Title: Polar metabolite changes in Ankrd55-deficient versus wild-type mouse Th17-polarized CD4+ T cells

ANKRD55 is an ankyrin-repeat protein encoded at a genetic locus linked to multiple autoimmune diseases, and the study reports that it associates with mitochondria and supports T cell proliferation and Th17 cytokine production. Naive CD4+ T cells from Ankrd55-deficient or wild-type C57BL/6 mice were cultured for three days with plate-bound anti-CD3 and anti-CD28 plus IL-6 and TGF-β1 to induce Th17 differentiation. Polar metabolites were measured by HILIC mass spectrometry in negative ion mode.

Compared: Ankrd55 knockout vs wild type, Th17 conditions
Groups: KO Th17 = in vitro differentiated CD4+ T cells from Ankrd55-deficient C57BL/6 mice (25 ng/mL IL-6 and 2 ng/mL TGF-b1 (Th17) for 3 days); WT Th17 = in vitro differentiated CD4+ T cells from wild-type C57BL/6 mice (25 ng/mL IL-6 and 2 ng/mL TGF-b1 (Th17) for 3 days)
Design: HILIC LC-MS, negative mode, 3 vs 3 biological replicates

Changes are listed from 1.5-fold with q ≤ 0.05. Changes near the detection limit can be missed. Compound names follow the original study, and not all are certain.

Of 54 compounds tested, 3 were higher and 2 lower in “KO Th17” than in “WT Th17”.

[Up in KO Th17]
molecule	fold change	replicates agreeing	q
dTMP	2.3-fold	3/3	0.04
Pentose phosphate	1.6-fold	3/3	0.04
Hexose phosphate	1.5-fold	3/3	0.04

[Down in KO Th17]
compound	fold change	replicates agreeing	q
ATP	1.8-fold	3/3	0.04
2-Hydroxycaproic acid or 2-Hydroxyisocaproic acid	1.8-fold	3/3	0.04

dTMP, which thymidylate synthase makes using a folate-carried one-carbon unit, is higher in knockout cells, as are pentose and hexose phosphates, while ATP is lower.